Title: Sus scrofa PTPRK (protein-tyrosine-phosphatase)

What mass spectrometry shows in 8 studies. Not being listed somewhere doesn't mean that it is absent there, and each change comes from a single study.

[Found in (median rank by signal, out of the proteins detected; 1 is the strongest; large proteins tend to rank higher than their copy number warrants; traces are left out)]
- anterior pituitary cells [rank 1100 of 6400 (1 study)]
- IPEC-J2 cells (Sus scrofa with Salmonella enterica) [rank 1000 of 2100 (1 study)]
- pancreatic ductal organoids [rank 2600 of 8300 (1 study)]
- granulosa cells [rank 1700 of 3100 (1 study)]
- pituitary gland [rank 3200 of 6400 (1 study)]
- endometrium [rank 3400 of 5100 (1 study)]
- right ventricle [rank 3400 of 5000 (1 study)]
- pancreas [rank 4500 of 6900 (1 study)]